## E3 ubiquitin-protein ligase KCMF1 (KCMF1) in Homo sapiens (entries 1 to 205 of 410)

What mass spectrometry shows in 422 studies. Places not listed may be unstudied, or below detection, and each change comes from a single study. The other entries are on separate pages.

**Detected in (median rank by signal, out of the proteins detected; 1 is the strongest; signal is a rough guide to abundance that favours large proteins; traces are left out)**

* blood; #520 of 3400 (1 study)
* soleus muscle; #980 of 5800 (1 study)
* myotubes; #920 of 4800 (1 study)
* intestinal epithelial cell monolayers; #1200 of 5500 (1 study)
* jejunal enteroids; #1500 of 6700 (1 study)
* urothelial cells (Homo sapiens with BK polyomavirus); #1600 of 7500 (1 study)
* MelJuSo cells; #1600 of 6700 (1 study)
* urothelial cells; #1800 of 7500 (1 study)
* entorhinal cortex; #1500 of 4800 (1 study)
* renal proximal tubular epithelial cells; #2000 of 7500 (1 study)
* renal proximal tubular epithelial cells (Homo sapiens with BK polyomavirus); #2000 of 7500 (1 study)
* jejunal enterocytes; #1800 of 6200 (1 study)
* QBI-293 cells; #2000 of 7000 (1 study)
* HEK293T cells (Homo sapiens with Severe acute respiratory syndrome coronavirus 2); #1800 of 5200 (1 study)
* jejunal mucosa; #2000 of 6400 (1 study)
* H1792 cells; #1400 of 2900 (1 study)
* CA1 region of hippocampus; #1900 of 5300 (1 study)
* Panc 10.05 cells; #1900 of 5500 (1 study)
* BLM cells; #2400 of 7700 (1 study)
* hepatocyte spheroids; #1600 of 3400 (2 studies, 1400 to 1800)
* HaCaT cells (Homo sapiens with Human alphaherpesvirus 1); #2300 of 6600 (1 study)
* colorectal cancer organoid cells; #2000 of 4700 (2 studies, 1200 to 2800)
* SCaBER cells; #2100 of 5400 (1 study)
* MD55A3 cells; #2500 of 7700 (1 study)
* mesenchymal stem cells; #2100 of 5100 (2 studies, 1800 to 2400)
* NLF cells; #1700 of 3600 (1 study)
* lymphoma cell lines; #2800 of 9100 (1 study)
* organotypic epidermis; #2400 of 6700 (1 study)
* SEM cells; #2700 of 8100 (1 study)
* OV81.2 cells; #2500 of 7200 (1 study)
* PANC-1 and stellate cell co-culture; #1400 of 2200 (1 study)
* tumor pericytes; #2300 of 5600 (1 study)
* enteroids; #2400 of 6300 (1 study)
* BJ fibroblasts; #1500 of 2500 (1 study)
* RPE1 cells; #2100 of 4600 (3 studies, 1700 to 3700)
* fibroblasts; #2700 of 7300 (1 study)
* SK-MEL-2 cells; #2600 of 6600 (1 study)
* U251 cells; #2400 of 5400 (1 study)
* colon organoids; #2200 of 4800 (2 studies, 1300 to 3200)
* fibroblasts (Homo sapiens with Murine respirovirus); #2800 of 7300 (1 study)
* Caki-1 cells; #1500 of 2200 (1 study)
* hippocampus; #2200 of 4700 (2 studies, 2200 to 2300)
* DLD-1 cells; #2700 of 6800 (4 studies, 2100 to 6000)
* prostate cancer organoids; #2700 of 7100 (1 study)
* 22Rv1 cells; #2300 of 5000 (4 studies, 1600 to 3100)
* germinal vesicle oocytes; #2500 of 6000 (1 study)
* Patu-T cells; #1700 of 2800 (1 study)
* NBL-S cells; #2100 of 3900 (1 study)
* Ewing sarcoma cells; #2800 of 7300 (1 study)
* HFFF-TERT fibroblasts (Homo sapiens with Human betaherpesvirus 5); #2900 of 7800 (1 study)
* SET-2 cells; #2600 of 5900 (1 study)
* embryoid bodies; #2800 of 7200 (1 study)
* perirhinal cortex; #2400 of 4900 (1 study)
* PANC-1 cells; #2700 of 6600 (5 studies, 1300 to 4100)
* HEK293A cells; #2200 of 4400 (1 study)
* iPSC-derived retinal pigment epithelium; #2900 of 7600 (1 study)
* DKFZ-BT40 cells; #2500 of 5600 (1 study)
* adipocytes; #1900 of 3000 (1 study)
* BxPC-3 cells; #2000 of 3400 (2 studies)
* alveolar type 2 epithelial cells; #1800 of 2600 (1 study)
* HK-2 cells (Homo sapiens with Severe acute respiratory syndrome coronavirus 2); #2300 of 4300 (1 study)
* A549 cells (Homo sapiens with Human adenovirus C serotype 5); #2600 of 5600 (1 study)
* induced pluripotent stem cells; #3100 of 7700 (13 studies, middle half 2600 to 3700)
* cerebral organoids; #2600 of 5400 (3 studies, 2300 to 3500)
* PC-3 cells; #3100 of 7500 (4 studies, 2000 to 4400)
* NCI-H1975 cells; #3100 of 7900 (1 study)
* aortic smooth muscle cells; #2600 of 5300 (1 study)
* AMO-1 cells; #2600 of 5300 (1 study)
* liver; #2700 of 5800 (2 studies, 2200 to 3200)
* iPSC-derived myoblasts; #2700 of 5700 (1 study)
* SW620 cells; #3200 of 7900 (1 study)
* SK-OV-3 cells; #2400 of 4400 (2 studies, 2200 to 2700)
* Jurkat cells; #3100 of 7100 (10 studies, middle half 2800 to 3500)
* OCI-AML2 cells; #2400 of 4400 (2 studies, 1300 to 3600)
* H9 embryonic stem cells; #2500 of 4600 (1 study)
* transplanted colon organoids; #3000 of 6700 (1 study)
* meibomian gland carcinoma cells; #2300 of 3800 (1 study)
* HEL92.1.7 cells; #2800 of 5800 (1 study)
* myoblasts (Homo sapiens with Zika virus); #2100 of 3300 (1 study)
* myoblasts; #2200 of 3400 (1 study)
* HEL cells; #2800 of 5500 (1 study)
* AsPC-1 cells; #2800 of 5300 (2 studies, 2300 to 3200)
* SiHa cells (Homo sapiens with Human papillomavirus type 16); #2400 of 3900 (1 study)
* SK-MEL-147 cells; #3400 of 8000 (1 study)
* cultured cancer cells; #3500 of 8300 (1 study)
* colon goblet cells; #3100 of 6800 (1 study)
* SK-N-SH cells (Homo sapiens with Severe acute respiratory syndrome coronavirus 2); #2600 of 4600 (1 study)
* UT-7 cells; #2900 of 5900 (1 study)
* MDA-MB-468 cells; #4000 of 11000 (1 study)
* H226 cells; #2100 of 3100 (1 study)
* T47D cells; #3200 of 6900 (1 study)
* Flp-In 293 cells; #3400 of 7700 (1 study)
* LM3 cells; #2800 of 5300 (1 study)
* MDA-MB-231 cells; #3100 of 6300 (12 studies, middle half 2500 to 3600)
* THP-1 macrophages; #2900 of 5500 (1 study)
* coronary artery endothelial cells; #2700 of 4800 (1 study)
* SUM159PT cells; #3000 of 6000 (2 studies, 2700 to 3300)
* LS180 cells; #4100 of 11000 (1 study)
* iPSC-derived neurons; #3500 of 8100 (3 studies, 3100 to 4600)
* skin fibroblasts; #2900 of 5700 (3 studies, 2200 to 3300)
* pancreatic neuroendocrine neoplasm; #3300 of 7000 (1 study)
* liver spheroids; #3000 of 5900 (1 study)
* articular chondrocytes; #3400 of 7200 (1 study)
* HT-1080 cells; #2800 of 5000 (5 studies, 2500 to 5400)
* Caki-2 cells; #2300 of 3300 (1 study)
* MCF-7 cells; #3500 of 7800 (5 studies, 3000 to 5800)
* NCI-H2030 cells; #3000 of 5600 (2 studies, 2800 to 3100)
* LX-2 cells; #3400 of 7300 (2 studies)
* cervical squamous cell carcinoma cells; #3200 of 6300 (1 study)
* induced regulatory T cells; #2400 of 3500 (1 study)
* dermal lymphatic endothelial cells; #2700 of 4600 (1 study)
* medulloblastoma; #3400 of 7200 (1 study)
* KM12 cells; #2600 of 4300 (1 study)
* monocytes; #2400 of 3400 (1 study)
* HFFF-TERT fibroblasts (Homo sapiens with human cytomegalovirus); #3500 of 7300 (1 study)
* MOLT-4 cells; #2900 of 5000 (1 study)
* A-498 cells; #3500 of 7400 (1 study)
* neutrophils; #2900 of 5000 (1 study)
* bronchial epithelial cells (Homo sapiens with Severe acute respiratory syndrome-related coronavirus); #3000 of 5400 (1 study)
* trophectoderm-like cells; #3800 of 8600 (1 study)
* ACHN cells; #2400 of 3400 (1 study)
* Huh7 cells; #3900 of 9000 (4 studies, 3100 to 5200)
* KBM-7 cells; #3600 of 7500 (1 study)
* SNU-387 cells; #3300 of 6300 (2 studies, 2500 to 4000)
* bone marrow plasma cells; #2600 of 3900 (1 study)
* HCT116 cells; #3300 of 6500 (16 studies, middle half 2800 to 4300)
* NT2-D1 cells; #2900 of 4800 (1 study)
* RS4;11 cells; #3200 of 5800 (1 study)
* A549-ACE2 cells (Homo sapiens with Severe acute respiratory syndrome coronavirus 2); #3100 of 5700 (1 study)
* A549 cells (Homo sapiens with Influenza A virus); #3900 of 8600 (3 studies, 3000 to 5400)
* heart left ventricle; #3400 of 6800 (2 studies, 3100 to 3800)
* bone marrow mesenchymal stromal cells; #3200 of 5800 (1 study)
* hippocampal graft (Homo sapiens with Mus musculus); #3700 of 7600 (1 study)
* luminal progenitor cells; #3200 of 5800 (1 study)
* MM6 cells; #3300 of 5900 (1 study)
* N/TERT keratinocytes; #2900 of 4700 (1 study)
* iPSC-derived astrocytes (Homo sapiens with JC polyomavirus); #3700 of 7600 (1 study)
* Caco-2 cells; #3500 of 6800 (3 studies, 3000 to 4300)
* keratinocytes; #2700 of 4000 (3 studies, 2600 to 2800)
* foreskin fibroblasts; #3600 of 7200 (1 study)
* metastatic pancreatic ductal adenocarcinoma tumor; #3500 of 7000 (1 study)
* substantia nigra; #3100 of 5200 (1 study)
* A549-ACE2 cells (Homo sapiens with Severe acute respiratory syndrome-related coronavirus); #3200 of 5700 (1 study)
* pericytes (Homo sapiens with Severe acute respiratory syndrome coronavirus 2); #3400 of 6500 (1 study)
* HUVEC-CS cells; #3300 of 5900 (1 study)
* U-87 MG cells; #3800 of 7900 (2 studies, 3000 to 4600)
* A549 cells (Homo sapiens with Influenza B virus); #3100 of 5300 (1 study)
* bronchial epithelial cells; #3200 of 5500 (1 study)
* left ventricle; #2600 of 3800 (1 study)
* JeKo-1 cells; #3200 of 5500 (1 study)
* SW480 cells; #3800 of 7900 (5 studies, 2800 to 5200)
* exocrine pancreas; #3500 of 6700 (1 study)
* T-ALL cells; #3700 of 7500 (1 study)
* OCI-AML3 cells; #3100 of 5200 (2 studies, 2400 to 3800)
* SH-SY5Y cells; #3800 of 7500 (8 studies, middle half 3400 to 5100)
* Huh7 cells (Homo sapiens with Severe acute respiratory syndrome coronavirus 2); #2800 of 4200 (1 study)
* Calu-3 cells (Homo sapiens with Severe acute respiratory syndrome coronavirus 2); #3800 of 7500 (2 studies, 3400 to 4200)
* TIG-3 cells; #3600 of 6700 (1 study)
* cancer cell lines; #3600 of 6900 (2 studies, 2800 to 4500)
* RPMI 8226 cells; #3000 of 4900 (1 study)
* pelvis bone marrow; #3200 of 5500 (1 study)
* induced hepatocytes; #3300 of 5900 (1 study)
* bronchial epithelial cells (Homo sapiens with Severe acute respiratory syndrome coronavirus 2); #3200 of 5400 (1 study)
* A549 cells (Homo sapiens with Simian adenovirus Y25 with Severe acute respiratory syndrome coronavirus 2); #3500 of 6400 (1 study)
* synovial fibroblasts; #3400 of 6000 (1 study)
* CD34+ hematopoietic stem/progenitor cells; #3700 of 7000 (1 study)
* UM-UC-3 cells; #3200 of 5200 (1 study)
* LS174T cells; #3400 of 6000 (1 study)
* SKM-1 cells; #3400 of 6000 (1 study)
* pericytes (Homo sapiens with Human immunodeficiency virus 1 with Severe acute respiratory syndrome coronavirus 2); #3600 of 6500 (1 study)
* Ewing sarcoma xenograft tumors (Homo sapiens with Mus musculus); #3300 of 5600 (1 study)
* prostate cancer cells; #4300 of 9600 (1 study)
* skull bone marrow; #2900 of 4300 (1 study)
* nasal epithelium ALI culture; #2900 of 4300 (1 study)
* pancreatic islets; #3700 of 6900 (1 study)
* melanoma; #3800 of 7400 (2 studies, 3700 to 4000)
* A549-ACE2 cells; #3400 of 5700 (1 study)
* HEK293T cells; #3500 of 6000 (12 studies, middle half 2900 to 4100)
* Ramos cells; #3700 of 6700 (2 studies)
* EBC-1 cells; #3800 of 7100 (1 study)
* hepatic stellate cells; #3600 of 6400 (1 study)
* right atrium; #3200 of 5200 (1 study)
* cerebral cortex; #3500 of 6100 (2 studies, 3400 to 3700)
* HaCaT cells; #4100 of 8400 (3 studies, 2400 to 5800)
* LPS141 cells; #3700 of 6600 (1 study)
* HMy2.C1R cells; #4000 of 7700 (1 study)
* A673 cells; #3500 of 5900 (2 studies, 3400 to 3600)
* placenta barrier model; #3800 of 7000 (1 study)
* H4 cells; #3300 of 5100 (1 study)
* A375R cells; #3400 of 5600 (1 study)
* iPSC-derived astrocytes; #3800 of 6900 (2 studies, 3100 to 4500)
* iPSC-derived cardiomyocytes; #3700 of 6400 (4 studies, 2500 to 4500)
* SIG-M5 cells; #3500 of 5800 (1 study)
* nasal epithelium ALI culture (Homo sapiens with Severe acute respiratory syndrome coronavirus 2); #3000 of 4300 (1 study)
* Ishikawa cells; #3400 of 5400 (2 studies, 2400 to 4400)
* intestinal organoid monolayers (Homo sapiens with microbial community); #3700 of 6300 (1 study)
* myocardium; #3600 of 6000 (1 study)
* naive T cells; #3400 of 5400 (1 study)
* ME-1 cells; #3500 of 5800 (1 study)
* peripheral blood mononuclear cells; #3700 of 6500 (2 studies, 3500 to 4000)
* VCaP cells; #3900 of 7100 (1 study)
* HMC3 cells; #4200 of 8100 (2 studies, 2900 to 5400)
* K029A cells; #3800 of 6600 (1 study)
* OPM-2 cells; #4200 of 8100 (1 study)
* HFF-1 cells; #3400 of 5400 (1 study)